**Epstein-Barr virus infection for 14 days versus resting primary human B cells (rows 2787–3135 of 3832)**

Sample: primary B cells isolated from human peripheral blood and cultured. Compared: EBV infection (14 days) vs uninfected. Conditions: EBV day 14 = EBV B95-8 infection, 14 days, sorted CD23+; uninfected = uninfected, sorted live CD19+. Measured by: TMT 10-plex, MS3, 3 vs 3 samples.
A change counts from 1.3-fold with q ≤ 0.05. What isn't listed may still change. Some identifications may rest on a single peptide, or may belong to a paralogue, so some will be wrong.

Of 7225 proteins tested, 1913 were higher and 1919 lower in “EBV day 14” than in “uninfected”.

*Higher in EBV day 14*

| Gene | Accession | Fold change | Same direction in |
| --- | --- | --- | --- |
| UBR7 | Q8N806 | 1.6x | 3/3 |
| USP32 | Q8NFA0 | 1.6x | 3/3 |
| DSTN | P60981 | 1.6x | 3/3 |
| GLRX3 | O76003 | 1.6x | 3/3 |
| NUDCD3 | Q8IVD9 | 1.6x | 3/3 |
| GEMIN4 | P57678 | 1.6x | 3/3 |
| TUT1 | Q9H6E5 | 1.6x | 3/3 |
| LCK | P06239 | 1.6x | 3/3 |
| HACL1 | Q9UJ83 | 1.6x | 3/3 |
| DDX20 | Q9UHI6 | 1.6x | 3/3 |
| HEXA | P06865 | 1.6x | 3/3 |
| PPIB | P23284 | 1.6x | 3/3 |
| IFT27 | Q9BW83 | 1.6x | 3/3 |
| LETM1 | O95202 | 1.6x | 3/3 |
| TRMT5 | Q32P41 | 1.6x | 3/3 |
| ANAPC7 | Q9UJX3 | 1.6x | 3/3 |
| TUBG1 | P23258 | 1.6x | 3/3 |
| CLIP2 | Q9UDT6 | 1.6x | 3/3 |
| OBI1 | Q5W0B1 | 1.6x | 3/3 |
| FTSJ3 | Q8IY81 | 1.6x | 3/3 |
| XPNPEP3 | Q9NQH7 | 1.6x | 3/3 |
| FKBP8 | Q14318 | 1.6x | 3/3 |
| KIAA0930 | Q6ICG6 | 1.6x | 3/3 |
| LRRC8D | Q7L1W4 | 1.6x | 3/3 |
| SYAP1 | Q96A49 | 1.6x | 3/3 |
| SEPTIN11 | Q9NVA2 | 1.6x | 3/3 |
| PSAP | P07602 | 1.6x | 3/3 |
| EIF2S3 | P41091 | 1.6x | 3/3 |
| HTT | P42858 | 1.6x | 3/3 |
| GBF1 | Q92538 | 1.6x | 3/3 |
| KIF20B | Q96Q89 | 1.6x | 3/3 |
| RPS27L | Q71UM5 | 1.6x | 3/3 |
| SSNA1 | O43805 | 1.6x | 3/3 |
| PES1 | O00541 | 1.6x | 3/3 |
| MAN2A1 | Q16706 | 1.6x | 3/3 |
| BZW1 | Q7L1Q6 | 1.6x | 3/3 |
| ACADM | P11310 | 1.6x | 3/3 |
| RHEB | Q15382 | 1.6x | 3/3 |
| PINX1 | Q96BK5 | 1.6x | 3/3 |
| ALG5 | Q9Y673 | 1.6x | 3/3 |
| PPME1 | Q9Y570 | 1.6x | 3/3 |
| DMAC2 | Q9NW81 | 1.6x | 3/3 |
| GNPTAB | Q3T906 | 1.6x | 3/3 |
| TTF1 | Q15361 | 1.6x | 3/3 |
| CSDE1 | O75534 | 1.6x | 3/3 |
| RPL12 | P30050 | 1.6x | 3/3 |
| ANKRD26 | Q9UPS8 | 1.6x | 3/3 |
| BET1L | Q9NYM9 | 1.6x | 3/3 |
| ENDOD1 | O94919 | 1.6x | 3/3 |
| SSR1 | P43307 | 1.6x | 3/3 |
| UBA52 | P62987 | 1.6x | 3/3 |
| DNAJC2 | Q99543 | 1.6x | 3/3 |
| COQ8B | Q96D53 | 1.6x | 3/3 |
| MRPS34 | P82930 | 1.6x | 3/3 |
| FAM234A | Q9H0X4 | 1.6x | 3/3 |
| PCM1 | Q15154 | 1.6x | 3/3 |
| CMC2 | Q9NRP2 | 1.6x | 3/3 |
| ATP11C | Q8NB49 | 1.6x | 3/3 |
| TOMM40 | O96008 | 1.6x | 3/3 |
| PDZD8 | Q8NEN9 | 1.6x | 3/3 |
| KIF13B | Q9NQT8 | 1.6x | 3/3 |
| MYDGF | Q969H8 | 1.6x | 3/3 |
| EIF2S1 | P05198 | 1.6x | 3/3 |
| RPL36 | Q9Y3U8 | 1.6x | 3/3 |
| ATAD3A | Q9NVI7 | 1.6x | 3/3 |
| IMP4 | Q96G21 | 1.5x | 3/3 |
| HEXB | P07686 | 1.5x | 3/3 |
| TACC2 | O95359 | 1.5x | 3/3 |
| TRPV2 | Q9Y5S1 | 1.5x | 3/3 |
| RRP1 | P56182 | 1.5x | 3/3 |
| PNO1 | Q9NRX1 | 1.5x | 3/3 |
| DNAJB14 | Q8TBM8 | 1.5x | 3/3 |
| NT5C3A | Q9H0P0 | 1.5x | 3/3 |
| NUFIP1 | Q9UHK0 | 1.5x | 3/3 |
| DNAJA1 | P31689 | 1.5x | 3/3 |
| RPL7 | P18124 | 1.5x | 3/3 |
| ODR4 | Q5SWX8 | 1.5x | 3/3 |
| SFXN4 | Q6P4A7 | 1.5x | 3/3 |
| SETD3 | Q86TU7 | 1.5x | 3/3 |
| EEF1B2 | P24534 | 1.5x | 3/3 |
| MBTPS1 | Q14703 | 1.5x | 3/3 |
| PEX19 | P40855 | 1.5x | 3/3 |
| WDR43 | Q15061 | 1.5x | 3/3 |
| PNPT1 | Q8TCS8 | 1.5x | 3/3 |
| USP33 | Q8TEY7 | 1.5x | 3/3 |
| SCP2 | P22307 | 1.5x | 3/3 |
| RPL26L1 | Q9UNX3 | 1.5x | 3/3 |
| METTL13 | Q8N6R0 | 1.5x | 3/3 |
| TIMM50 | Q3ZCQ8 | 1.5x | 3/3 |
| MRPL47 | Q9HD33 | 1.5x | 3/3 |
| MRPS2 | Q9Y399 | 1.5x | 3/3 |
| IFI35 | P80217 | 1.5x | 3/3 |
| EIF2B2 | P49770 | 1.5x | 3/3 |
| TLK1 | Q9UKI8 | 1.5x | 3/3 |
| TARBP1 | Q13395 | 1.5x | 3/3 |
| NKRF | O15226 | 1.5x | 3/3 |
| RPL17 | P18621 | 1.5x | 3/3 |
| UBE2K | P61086 | 1.5x | 3/3 |
| ANKRD27 | Q96NW4 | 1.5x | 3/3 |
| ACSL4 | O60488 | 1.5x | 3/3 |
| RPL11 | P62913 | 1.5x | 3/3 |
| NIT2 | Q9NQR4 | 1.5x | 3/3 |
| CD99 | P14209 | 1.5x | 3/3 |
| GNL2 | Q13823 | 1.5x | 3/3 |
| PFAS | O15067 | 1.5x | 3/3 |
| NOL8 | Q76FK4 | 1.5x | 3/3 |
| HM13 | Q8TCT9 | 1.5x | 3/3 |
| BPNT2 | Q9NX62 | 1.5x | 2/2 |
| PTCD3 | Q96EY7 | 1.5x | 3/3 |
| NSD1 | Q96L73 | 1.5x | 3/3 |
| EIF4H | Q15056 | 1.5x | 3/3 |
| EEF2 | P13639 | 1.5x | 3/3 |
| PARP2 | Q9UGN5 | 1.5x | 3/3 |
| PAG1 | Q9NWQ8 | 1.5x | 3/3 |
| KATNA1 | O75449 | 1.5x | 3/3 |
| SHMT2 | P34897 | 1.5x | 3/3 |
| NOP16 | Q9Y3C1 | 1.5x | 3/3 |
| SYNCRIP | O60506 | 1.5x | 3/3 |
| MSH6 | P52701 | 1.5x | 3/3 |
| R3HDM1 | Q15032 | 1.5x | 3/3 |
| EIF2B1 | Q14232 | 1.5x | 3/3 |
| RPS5 | P46782 | 1.5x | 3/3 |
| IMPDH1 | P20839 | 1.5x | 3/3 |
| PM20D2 | Q8IYS1 | 1.5x | 3/3 |
| SLC12A2 | P55011 | 1.5x | 3/3 |
| LRSAM1 | Q6UWE0 | 1.5x | 3/3 |
| MRPL44 | Q9H9J2 | 1.5x | 3/3 |
| OCIAD2 | Q56VL3 | 1.5x | 3/3 |
| EIF2AK3 | Q9NZJ5 | 1.5x | 3/3 |
| NSUN4 | Q96CB9 | 1.5x | 3/3 |
| SLC39A11 | Q8N1S5 | 1.5x | 3/3 |
| ZFAND1 | Q8TCF1 | 1.5x | 3/3 |
| CHFR | Q96EP1 | 1.5x | 3/3 |
| IRGQ | Q8WZA9 | 1.5x | 3/3 |
| MAD2L2 | Q9UI95 | 1.5x | 3/3 |
| CDV3 | Q9UKY7 | 1.5x | 3/3 |
| MTPAP | Q9NVV4 | 1.5x | 3/3 |
| RPS17 | P08708 | 1.5x | 3/3 |
| USP15 | Q9Y4E8 | 1.5x | 3/3 |
| DGCR8 | Q8WYQ5 | 1.5x | 3/3 |
| LDB1 | Q86U70 | 1.5x | 3/3 |
| DCP2 | Q8IU60 | 1.5x | 3/3 |
| RPL13 | P26373 | 1.5x | 3/3 |
| GMPPA | Q96IJ6 | 1.5x | 3/3 |
| RPL10A | P62906 | 1.5x | 3/3 |
| EARS2 | Q5JPH6 | 1.5x | 3/3 |
| POLH | Q9Y253 | 1.5x | 3/3 |
| PPP6R3 | Q5H9R7 | 1.5x | 3/3 |
| RFC5 | P40937 | 1.5x | 3/3 |
| TTC27 | Q6P3X3 | 1.5x | 3/3 |
| BYSL | Q13895 | 1.5x | 3/3 |
| MRPL57 | Q9BQC6 | 1.5x | 3/3 |
| MRPL17 | Q9NRX2 | 1.5x | 3/3 |
| SCLT1 | Q96NL6 | 1.5x | 3/3 |
| MLH1 | P40692 | 1.5x | 3/3 |
| HIP1 | O00291 | 1.5x | 3/3 |
| HSD17B7 | P56937 | 1.5x | 3/3 |
| NOP14 | P78316 | 1.5x | 3/3 |
| USP36 | Q9P275 | 1.5x | 3/3 |
| ADSS2 | P30520 | 1.5x | 3/3 |
| SPOUT1 | Q5T280 | 1.5x | 3/3 |
| CALCOCO2 | Q13137 | 1.5x | 3/3 |
| HMOX2 | P30519 | 1.5x | 3/3 |
| UBR5 | O95071 | 1.5x | 3/3 |
| UBE3C | Q15386 | 1.5x | 3/3 |
| GSE1 | Q14687 | 1.5x | 3/3 |
| ELOC | Q15369 | 1.5x | 3/3 |
| DNAJB12 | Q9NXW2 | 1.5x | 3/3 |
| TPMT | P51580 | 1.5x | 3/3 |
| TCAF1 | Q9Y4C2 | 1.5x | 3/3 |
| SMARCAD1 | Q9H4L7 | 1.5x | 3/3 |
| MRPL50 | Q8N5N7 | 1.5x | 3/3 |
| NMI | Q13287 | 1.5x | 3/3 |
| VDAC1 | P21796 | 1.5x | 3/3 |
| IBTK | Q9P2D0 | 1.5x | 3/3 |

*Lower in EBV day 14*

| Gene | Accession | Fold change | Same direction in |
| --- | --- | --- | --- |
| TBC1D23 | Q9NUY8 | 1.6x | 3/3 |
| SNAP23 | O00161 | 1.6x | 3/3 |
| DENND1C | Q8IV53 | 1.6x | 3/3 |
| METTL16 | Q86W50 | 1.6x | 3/3 |
| BORCS5 | Q969J3 | 1.5x | 3/3 |
| TUT4 | Q5TAX3 | 1.5x | 3/3 |
| STXBP5 | Q5T5C0 | 1.5x | 3/3 |
| HNRNPA0 | Q13151 | 1.5x | 3/3 |
| PHF11 | Q9UIL8 | 1.5x | 3/3 |
| DPY30 | Q9C005 | 1.5x | 3/3 |
| IQSEC1 | Q6DN90 | 1.5x | 3/3 |
| CAPNS1 | P04632 | 1.5x | 3/3 |
| PICALM | Q13492 | 1.5x | 3/3 |
| LAT2 | Q9GZY6 | 1.5x | 3/3 |
| RELB | Q01201 | 1.5x | 3/3 |
| ELF1 | P32519 | 1.5x | 3/3 |
| CCDC9 | Q9Y3X0 | 1.5x | 3/3 |
| RBM8A | Q9Y5S9 | 1.5x | 3/3 |
| SS18 | Q15532 | 1.5x | 3/3 |
| SMC3 | Q9UQE7 | 1.5x | 3/3 |
| PDCD6IP | Q8WUM4 | 1.5x | 3/3 |
| AHCYL1 | O43865 | 1.5x | 3/3 |
| ZNF148 | Q9UQR1 | 1.5x | 3/3 |
| AGO3 | Q9H9G7 | 1.5x | 3/3 |
| MOB1B | Q7L9L4 | 1.5x | 3/3 |
| DFFB | O76075 | 1.5x | 3/3 |
| TFEB | P19484 | 1.5x | 3/3 |
| WDR59 | Q6PJI9 | 1.5x | 3/3 |
| JMJD1C | Q15652 | 1.5x | 3/3 |
| CTBP1 | Q13363 | 1.5x | 3/3 |
| PRPSAP2 | O60256 | 1.5x | 3/3 |
| FBRS | Q9HAH7 | 1.5x | 3/3 |
| HADH | Q16836 | 1.5x | 3/3 |
| PIP4K2A | P48426 | 1.5x | 3/3 |
| TAF2 | Q6P1X5 | 1.5x | 3/3 |
| LYSMD2 | Q8IV50 | 1.5x | 3/3 |
| TBC1D5 | Q92609 | 1.5x | 3/3 |
| MAP3K2 | Q9Y2U5 | 1.5x | 3/3 |
| XRCC6 | P12956 | 1.5x | 3/3 |
| USP28 | Q96RU2 | 1.5x | 3/3 |
| ASH2L | Q9UBL3 | 1.5x | 3/3 |
| BPGM | P07738 | 1.5x | 3/3 |
| GCLC | P48506 | 1.5x | 3/3 |
| SNRNP27 | Q8WVK2 | 1.5x | 3/3 |
| RO60 | P10155 | 1.5x | 3/3 |
| NCOA5 | Q9HCD5 | 1.5x | 3/3 |
| CYFIP1 | Q7L576 | 1.5x | 3/3 |
| STK24 | Q9Y6E0 | 1.5x | 3/3 |
| GNB1 | P62873 | 1.5x | 3/3 |
| TSSC4 | Q9Y5U2 | 1.5x | 3/3 |
| AKAP8L | Q9ULX6 | 1.5x | 3/3 |
| BRD8 | Q9H0E9 | 1.5x | 3/3 |
| ASAH1 | Q13510 | 1.5x | 3/3 |
| ACTR1A | P61163 | 1.5x | 3/3 |
| AFTPH | Q6ULP2 | 1.5x | 3/3 |
| NDUFA7 | O95182 | 1.5x | 3/3 |
| PPP1CC | P36873 | 1.5x | 3/3 |
| PPWD1 | Q96BP3 | 1.5x | 3/3 |
| RPRD2 | Q5VT52 | 1.5x | 3/3 |
| STK25 | O00506 | 1.5x | 3/3 |
| EXOC7 | Q9UPT5 | 1.5x | 3/3 |
| TIMM9 | Q9Y5J7 | 1.5x | 3/3 |
| ARPC2 | O15144 | 1.5x | 3/3 |
| NLRP1 | Q9C000 | 1.5x | 3/3 |
| CBX4 | O00257 | 1.5x | 3/3 |
| ACOT1 | Q86TX2 | 1.5x | 3/3 |
| ATP6V0A1 | Q93050 | 1.5x | 3/3 |
| ATF7IP | Q6VMQ6 | 1.5x | 3/3 |
| MAX | P61244 | 1.5x | 3/3 |
| MMUT | P22033 | 1.5x | 3/3 |
| PRDX5 | P30044 | 1.5x | 3/3 |
| TMED1 | Q13445 | 1.5x | 3/3 |
| SMU1 | Q2TAY7 | 1.5x | 3/3 |
| TRNT1 | Q96Q11 | 1.5x | 3/3 |
| SCAF11 | Q99590 | 1.5x | 3/3 |
| RIGI | O95786 | 1.5x | 3/3 |
| RALY | Q9UKM9 | 1.5x | 3/3 |
| LIG4 | P49917 | 1.5x | 3/3 |
| GAA | P10253 | 1.5x | 3/3 |
| GCDH | Q92947 | 1.5x | 3/3 |
| KMT2B | Q9UMN6 | 1.5x | 3/3 |
| ACO1 | P21399 | 1.5x | 3/3 |
| MTRES1 | Q9P0P8 | 1.5x | 3/3 |
| STK26 | Q9P289 | 1.5x | 3/3 |
| ERCC6 | Q03468 | 1.5x | 3/3 |
| STK17B | O94768 | 1.5x | 3/3 |
| CREBBP | Q92793 | 1.5x | 3/3 |
| NECAP2 | Q9NVZ3 | 1.5x | 3/3 |
| SYNE1 | Q8NF91 | 1.5x | 3/3 |
| VPS26C | O14972 | 1.5x | 3/3 |
| STAP1 | Q9ULZ2 | 1.5x | 3/3 |
| SHOC2 | Q9UQ13 | 1.5x | 3/3 |
| IQGAP1 | P46940 | 1.5x | 3/3 |
| EXOG | Q9Y2C4 | 1.5x | 3/3 |
| THAP4 | Q8WY91 | 1.5x | 3/3 |
| PPP3CB | P16298 | 1.5x | 3/3 |
| DTX2 | Q86UW9 | 1.5x | 3/3 |
| WASHC2A | Q641Q2 | 1.5x | 3/3 |
| RBM5 | P52756 | 1.5x | 3/3 |
| TRAPPC8 | Q9Y2L5 | 1.5x | 3/3 |
| PDS5A | Q29RF7 | 1.5x | 3/3 |
| VPS50 | Q96JG6 | 1.5x | 3/3 |
| TANK | Q92844 | 1.5x | 3/3 |
| TLE3 | Q04726 | 1.5x | 3/3 |
| FRG1 | Q14331 | 1.5x | 3/3 |
| KRI1 | Q8N9T8 | 1.5x | 3/3 |
| PCGF5 | Q86SE9 | 1.5x | 3/3 |
| TMEM11 | P17152 | 1.5x | 3/3 |
| JAK1 | P23458 | 1.5x | 3/3 |
| CLIC1 | O00299 | 1.5x | 3/3 |
| IDH3A | P50213 | 1.5x | 3/3 |
| ZNF280D | Q6N043 | 1.5x | 3/3 |
| BRK1 | Q8WUW1 | 1.5x | 3/3 |
| SRSF10 | O75494 | 1.5x | 3/3 |
| UBE2V1 | Q13404 | 1.5x | 3/3 |
| EDF1 | O60869 | 1.5x | 3/3 |
| HNRNPH3 | P31942 | 1.5x | 3/3 |
| TRMT6 | Q9UJA5 | 1.5x | 3/3 |
| NCBP3 | Q53F19 | 1.5x | 3/3 |
| API5 | Q9BZZ5 | 1.5x | 3/3 |
| LYPLA1 | O75608 | 1.5x | 3/3 |
| SARM1 | Q6SZW1 | 1.5x | 3/3 |
| PRKAA1 | Q13131 | 1.5x | 3/3 |
| PLEKHO2 | Q8TD55 | 1.5x | 3/3 |
| VAMP7 | P51809 | 1.5x | 3/3 |
| METTL3 | Q86U44 | 1.5x | 3/3 |
| PIK3AP1 | Q6ZUJ8 | 1.5x | 3/3 |
| SPTBN2 | O15020 | 1.5x | 3/3 |
| AKAP10 | O43572 | 1.5x | 3/3 |
| PIK3R4 | Q99570 | 1.5x | 3/3 |
| MLLT1 | Q03111 | 1.5x | 3/3 |
| RABGAP1 | Q9Y3P9 | 1.5x | 3/3 |
| RNF169 | Q8NCN4 | 1.5x | 3/3 |
| SRCAP | Q6ZRS2 | 1.5x | 3/3 |
| APAF1 | O14727 | 1.5x | 3/3 |
| SRI | P30626 | 1.5x | 3/3 |
| KANSL3 | Q9P2N6 | 1.5x | 3/3 |
| TRAF5 | O00463 | 1.5x | 3/3 |
| PRDX2 | P32119 | 1.5x | 3/3 |
| CLINT1 | Q14677 | 1.5x | 3/3 |
| MBOAT7 | Q96N66 | 1.5x | 3/3 |
| CLIC4 | Q9Y696 | 1.5x | 3/3 |
| TGFBRAP1 | Q8WUH2 | 1.5x | 3/3 |
| PCNT | O95613 | 1.5x | 3/3 |
| PNPLA6 | Q8IY17 | 1.5x | 3/3 |
| NCK2 | O43639 | 1.5x | 3/3 |
| CAMK2D | Q13557 | 1.5x | 3/3 |
| ZC3H4 | Q9UPT8 | 1.5x | 3/3 |
| SIRT5 | Q9NXA8 | 1.5x | 3/3 |
| UFC1 | Q9Y3C8 | 1.5x | 3/3 |
| POLR2A | P24928 | 1.5x | 3/3 |
| NDUFB6 | O95139 | 1.5x | 3/3 |
| ATG5 | Q9H1Y0 | 1.5x | 3/3 |
| RICTOR | Q6R327 | 1.5x | 3/3 |
| PUS1 | Q9Y606 | 1.5x | 3/3 |
| SETDB2 | Q96T68 | 1.5x | 3/3 |
| CPNE1 | Q99829 | 1.5x | 3/3 |
| DDX6 | P26196 | 1.5x | 3/3 |
| CHMP3 | Q9Y3E7 | 1.5x | 3/3 |
| ANXA5 | P08758 | 1.5x | 3/3 |
| BICRA | Q9NZM4 | 1.5x | 3/3 |
| COPS5 | Q92905 | 1.5x | 3/3 |
| BLNK | Q8WV28 | 1.5x | 3/3 |
| TBCB | Q99426 | 1.5x | 3/3 |
| RABGEF1 | Q9UJ41 | 1.5x | 3/3 |
| TBC1D9B | Q66K14 | 1.5x | 3/3 |
| AGA | P20933 | 1.5x | 3/3 |
| SCAMP2 | O15127 | 1.5x | 3/3 |
| FBL | P22087 | 1.5x | 3/3 |
| SPIN1 | Q9Y657 | 1.5x | 3/3 |
| ITPR3 | Q14573 | 1.5x | 3/3 |
| ELF4 | Q99607 | 1.5x | 3/3 |
| MTMR9 | Q96QG7 | 1.5x | 3/3 |
| SFMBT1 | Q9UHJ3 | 1.5x | 3/3 |